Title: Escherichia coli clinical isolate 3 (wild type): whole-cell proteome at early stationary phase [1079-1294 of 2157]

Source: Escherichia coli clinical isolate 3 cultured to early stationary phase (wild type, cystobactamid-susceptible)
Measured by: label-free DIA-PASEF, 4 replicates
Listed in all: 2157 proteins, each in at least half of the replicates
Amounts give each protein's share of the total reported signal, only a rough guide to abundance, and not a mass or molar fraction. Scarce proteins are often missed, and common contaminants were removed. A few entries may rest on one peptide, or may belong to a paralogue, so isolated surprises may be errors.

Gene name	Protein name	Share (ppm)	Found in
queE	7-carboxy-7-deazaguanine synthase	100	4/4
focA	Formate channel FocA	100	4/4
rluA	Dual-specificity RNA pseudouridine synthase RluA	100	4/4
yaeH	UPF0325 protein YaeH	100	4/4
mltB	Membrane-bound lytic murein transglycosylase B	100	4/4
malZ	Maltodextrin glucosidase	100	4/4
fadM	Long-chain acyl-CoA thioesterase FadM	100	4/4
selO	Protein nucleotidyltransferase SelO	100	4/4
fklB	FKBP-type 22 kDa peptidyl-prolyl cis-trans isomerase	99	4/4
ybgA	Uncharacterized protein YbgA	99	4/4
nei	Endonuclease 8	99	4/4
casD	CRISPR system Cascade subunit CasD	99	4/4
dacB	D-alanyl-D-alanine carboxypeptidase DacB	98	4/4
aidB	Putative acyl-CoA dehydrogenase AidB	98	4/4
sseA	3-mercaptopyruvate sulfurtransferase	98	4/4
xseA	Exodeoxyribonuclease 7 large subunit	98	4/4
cmoM	tRNA 5-carboxymethoxyuridine methyltransferase	98	4/4
nirB	Nitrite reductase (NADH) large subunit	98	4/4
uidA	Beta-glucuronidase	97	4/4
yedK	Abasic site processing protein YedK	97	4/4
ispA	Farnesyl diphosphate synthase	97	4/4
rlhA	23S rRNA 5-hydroxycytidine C2501 synthase	97	4/4
pyrD	Dihydroorotate dehydrogenase (quinone)	97	4/4
ccmD	Heme exporter protein D	97	4/4
fumC	Fumarate hydratase class II	96	4/4
rffH	Glucose-1-phosphate thymidylyltransferase 2	96	4/4
purF	Amidophosphoribosyltransferase	96	4/4
gpmI	2,3-bisphosphoglycerate-independent phosphoglycerate mutase	96	4/4
ydcL	Uncharacterized lipoprotein YdcL	96	4/4
narY	Respiratory nitrate reductase 2 beta chain	96	4/4
radA	DNA repair protein RadA	95	4/4
eptC	Phosphoethanolamine transferase EptC	95	4/4
yjaB	Peptidyl-lysine N-acetyltransferase YjaB	95	4/4
hybC	Hydrogenase-2 large chain	95	4/4
wecB	UDP-N-acetylglucosamine 2-epimerase	95	4/4
nlpD	Murein hydrolase activator NlpD	95	4/4
proQ	RNA chaperone ProQ	95	4/4
pcm	Protein-L-isoaspartate O-methyltransferase	95	4/4
cpdA	3',5'-cyclic adenosine monophosphate phosphodiesterase CpdA	95	4/4
yfeX	Dye-decolorizing peroxidase YfeX	94	4/4
ggaR	HTH-type transcriptional regulator GgaR	94	4/4
dnaA	Chromosomal replication initiator protein DnaA	94	4/4
hybB	Probable Ni/Fe-hydrogenase 2 b-type cytochrome subunit	94	4/4
gss	Bifunctional glutathionylspermidine synthetase/amidase	94	4/4
msrP	Protein-methionine-sulfoxide reductase catalytic subunit MsrP	93	4/4
iap	Alkaline phosphatase isozyme conversion protein	93	4/4
yihI	Der GTPase-activating protein YihI	93	4/4
eutL	Bacterial microcompartment shell protein EutL	93	4/4
yghU	Disulfide-bond oxidoreductase YghU	93	4/4
epd	D-erythrose-4-phosphate dehydrogenase	93	4/4
lacI	Lactose operon repressor	92	4/4
ygiW	Protein YgiW	92	4/4
putP	Sodium/proline symporter	92	4/4
yhfK	Uncharacterized protein YhfK	92	4/4
menD	2-succinyl-5-enolpyruvyl-6-hydroxy-3-cyclohexene-1-carboxylate synthase	92	4/4
ribF	Bifunctional riboflavin kinase/FMN adenylyltransferase	92	4/4
murD	UDP-N-acetylmuramoylalanine--D-glutamate ligase	91	4/4
ybgI	GTP cyclohydrolase 1 type 2 homolog	91	4/4
msrB	Peptide methionine sulfoxide reductase MsrB	91	4/4
rsgA	Small ribosomal subunit biogenesis GTPase RsgA	91	4/4
yfhM	Alpha-2-macroglobulin	91	4/4
hrpB	ATP-dependent RNA helicase HrpB	91	4/4
uvrY	Response regulator UvrY	91	4/4
rutR	HTH-type transcriptional regulator RutR	91	4/4
yggN	Uncharacterized protein YggN	90	4/4
treR	HTH-type transcriptional regulator TreR	90	4/4
rlmL	Ribosomal RNA large subunit methyltransferase K/L	90	4/4
dnaX	DNA polymerase III subunit tau	90	4/4
mgtA	Magnesium-transporting ATPase, P-type 1	90	4/4
tdk	Thymidine kinase	90	4/4
rcsF	Outer membrane lipoprotein RcsF	90	4/4
eutC	Ethanolamine ammonia-lyase small subunit	89	4/4
arcB	Aerobic respiration control sensor protein ArcB	89	4/4
ydeN	Uncharacterized sulfatase YdeN	89	4/4
queA	S-adenosylmethionine:tRNA ribosyltransferase-isomerase	89	4/4
ynfG	Probable anaerobic dimethyl sulfoxide reductase chain YnfG	89	4/4
wecC	UDP-N-acetyl-D-mannosamine dehydrogenase	88	4/4
torA	Trimethylamine-N-oxide reductase 1	88	4/4
lolE	Lipoprotein-releasing system transmembrane protein LolE	88	4/4
yhaJ	Probable HTH-type transcriptional regulator YhaJ	87	4/4
nanK	N-acetylmannosamine kinase	87	4/4
fdx	2Fe-2S ferredoxin	87	4/4
yjbD	Uncharacterized protein YjbD	87	4/4
rcsD	Phosphotransferase RcsD	87	4/4
arnA	Bifunctional polymyxin resistance protein ArnA	87	4/4
queF	NADPH-dependent 7-cyano-7-deazaguanine reductase	87	4/4
ptsG	PTS system glucose-specific EIICB component	87	4/4
nudC	NAD-capped RNA hydrolase NudC	87	4/4
cheZ	Protein phosphatase CheZ	87	4/4
lpxC	UDP-3-O-acyl-N-acetylglucosamine deacetylase	87	4/4
ygiC	Putative acid--amine ligase YgiC	86	4/4
yicH	AsmA family protein YicH	86	4/4
yheS	Probable ATP-binding protein YheS	86	4/4
rnhA	Ribonuclease HI	86	4/4
yjiM	Putative dehydratase subunit YjiM	86	4/4
bcsZ	Endoglucanase	86	4/4
aroH	Phospho-2-dehydro-3-deoxyheptonate aldolase, Trp-sensitive	86	4/4
asd	Aspartate-semialdehyde dehydrogenase	86	4/4
ybaA	Uncharacterized protein YbaA	85	4/4
hdfR	HTH-type transcriptional regulator HdfR	85	4/4
otsB	Trehalose-6-phosphate phosphatase	85	4/4
lolD	Lipoprotein-releasing system ATP-binding protein LolD	85	4/4
lsrR	Transcriptional regulator LsrR	85	4/4
tusE	Sulfurtransferase TusE	85	4/4
truC	tRNA pseudouridine synthase C	85	4/4
cysA	Sulfate/thiosulfate import ATP-binding protein CysA	85	4/4
yjiR	Uncharacterized HTH-type transcriptional regulator YjiR	85	4/4
garL	5-keto-4-deoxy-D-glucarate aldolase	85	4/4
hemN	Oxygen-independent coproporphyrinogen III oxidase	84	4/4
iscX	Protein IscX	84	4/4
ychJ	UPF0225 protein YchJ	84	4/4
srlR	Glucitol operon repressor	83	4/4
yfcH	Epimerase family protein YfcH	83	4/4
nusB	Transcription antitermination protein NusB	83	4/4
crl	Sigma factor-binding protein Crl	83	4/4
napA	Periplasmic nitrate reductase	83	4/4
tcyP	L-cystine transporter TcyP	83	4/4
can	Carbonic anhydrase 2	83	4/4
lptG	Lipopolysaccharide export system permease protein LptG	83	3/4
mrcA	Penicillin-binding protein 1A	83	4/4
nrfA	Cytochrome c-552	83	4/4
elyC	Envelope biogenesis factor ElyC	83	4/4
pmrD	Signal transduction protein PmrD	82	4/4
cnu	OriC-binding nucleoid-associated protein	82	4/4
feoA	Fe(2+) transport protein A	82	4/4
fadJ	Fatty acid oxidation complex subunit alpha	82	4/4
cyaY	Iron-sulfur cluster assembly protein CyaY	81	4/4
ycbZ	Putative Lon protease homolog	81	4/4
fabZ	3-hydroxyacyl-[acyl-carrier-protein] dehydratase FabZ	81	4/4
trmA	tRNA/tmRNA (uracil-C(5))-methyltransferase	81	4/4
ybaB	Nucleoid-associated protein YbaB	81	4/4
rsmF	Ribosomal RNA small subunit methyltransferase F	81	4/4
yqgE	UPF0301 protein YqgE	81	4/4
ubiU	Ubiquinone biosynthesis protein UbiU	81	4/4
ygaP	Thiosulfate sulfurtransferase YgaP	81	4/4
dnaB	Replicative DNA helicase DnaB	81	4/4
ygeX	Diaminopropionate ammonia-lyase	81	4/4
rluF	Dual-specificity RNA pseudouridine synthase RluF	80	3/4
pdhR	Pyruvate dehydrogenase complex repressor	80	4/4
dxr	1-deoxy-D-xylulose 5-phosphate reductoisomerase	80	4/4
zntA	Zinc/cadmium/lead-transporting P-type ATPase	80	4/4
yhbY	RNA-binding protein YhbY	80	4/4
nadK	NAD kinase	80	4/4
phrB	Deoxyribodipyrimidine photo-lyase	80	4/4
uacR	Putative uric acid sigma-54-dependent transcriptional regulator UacR	79	4/4
yhcA	Uncharacterized fimbrial chaperone YhcA	79	4/4
rpoS	RNA polymerase sigma factor RpoS	79	4/4
gldA	Glycerol dehydrogenase	78	4/4
gsiB	Glutathione-binding protein GsiB	78	4/4
xdhD	Probable hypoxanthine oxidase XdhD	78	4/4
aroE	Shikimate dehydrogenase (NADP(+))	78	4/4
thiL	Thiamine-monophosphate kinase	78	4/4
metF	5,10-methylenetetrahydrofolate reductase	77	4/4
ubiX	Flavin prenyltransferase UbiX	77	4/4
sufD	Iron-sulfur cluster assembly protein SufD	77	4/4
hypD	Hydrogenase maturation factor HypD	77	4/4
sufA	Iron-sulfur cluster assembly protein SufA	77	4/4
mdoB	Phosphoglycerol transferase I	76	4/4
dinJ	Antitoxin DinJ	76	4/4
ansB	L-asparaginase 2	76	4/4
hyaF	Hydrogenase-1 operon protein HyaF	76	4/4
kch	Voltage-gated potassium channel Kch	76	4/4
yqjH	NADPH-dependent ferric-chelate reductase	76	4/4
pdxI	Pyridoxine 4-dehydrogenase	76	4/4
ybjS	Uncharacterized protein YbjS	75	4/4
dctA	Aerobic C4-dicarboxylate transport protein	75	4/4
zntB	Zinc transport protein ZntB	75	4/4
ptsN	Nitrogen regulatory protein	75	4/4
cobT	Nicotinate-nucleotide--dimethylbenzimidazole phosphoribosyltransferase	75	4/4
rarA	Replication-associated recombination protein A	74	4/4
ybhF	Probable multidrug ABC transporter ATP-binding protein YbhF	74	4/4
rlmJ	Ribosomal RNA large subunit methyltransferase J	74	4/4
yeiG	S-formylglutathione hydrolase YeiG	74	4/4
entC	Isochorismate synthase EntC	74	4/4
cobB	NAD-dependent protein deacylase	73	4/4
yjjU	Uncharacterized protein YjjU	73	4/4
pyrI	Aspartate carbamoyltransferase regulatory chain	73	4/4
malM	Maltose operon periplasmic protein	73	4/4
emrA	Multidrug export protein EmrA	73	4/4
intF	Prophage integrase IntF	73	4/4
blc	Outer membrane lipoprotein Blc	73	4/4
oppD	Oligopeptide transport ATP-binding protein OppD	72	4/4
rlmD	23S rRNA (uracil(1939)-C(5))-methyltransferase RlmD	72	4/4
kefG	Glutathione-regulated potassium-efflux system ancillary protein KefG	72	4/4
purT	Formate-dependent phosphoribosylglycinamide formyltransferase	72	4/4
trpC	Tryptophan biosynthesis protein TrpCF	72	4/4
ycgN	UPF0260 protein YcgN	72	4/4
waaG	Lipopolysaccharide glucosyltransferase WaaG	72	4/4
rsxG	Ion-translocating oxidoreductase complex subunit G	72	4/4
endA	Endonuclease-1	72	4/4
zapA	Cell division protein ZapA	72	4/4
moeB	Molybdopterin-synthase adenylyltransferase	72	4/4
dgt	Deoxyguanosinetriphosphate triphosphohydrolase	71	4/4
nupX/psuT	Putative nucleoside permease NupX	71	4/4
cmoA	Carboxy-S-adenosyl-L-methionine synthase	71	4/4
ydhV	Uncharacterized oxidoreductase YdhV	71	4/4
yceI	Protein YceI	71	4/4
yoaA	ATP-dependent DNA helicase YoaA	71	4/4
astC	Succinylornithine transaminase	71	4/4
mutH	DNA mismatch repair protein MutH	70	4/4
deaD	ATP-dependent RNA helicase DeaD	70	4/4
curA	NADPH-dependent curcumin reductase	70	4/4
ybhB	UPF0098 protein YbhB	70	4/4
dkgA	Methylglyoxal reductase DkgA	70	4/4
mhpR	DNA-binding transcriptional activator MhpR	70	4/4
rnm	5'-3' exoribonuclease Rnm	70	4/4
yjdC	HTH-type transcriptional regulator YjdC	70	4/4
nth	Endonuclease III	70	4/4
tamA	Translocation and assembly module subunit TamA	70	4/4
hyfI	Hydrogenase-4 component I	70	3/4
parE	DNA topoisomerase 4 subunit B	69	4/4
cpdB	2',3'-cyclic-nucleotide 2'-phosphodiesterase/3'-nucleotidase	69	4/4
deoR	Deoxyribose operon repressor	69	4/4
fis	DNA-binding protein Fis	69	4/4
ybiS	Probable L,D-transpeptidase YbiS	69	4/4
rsd	Regulator of sigma D	69	4/4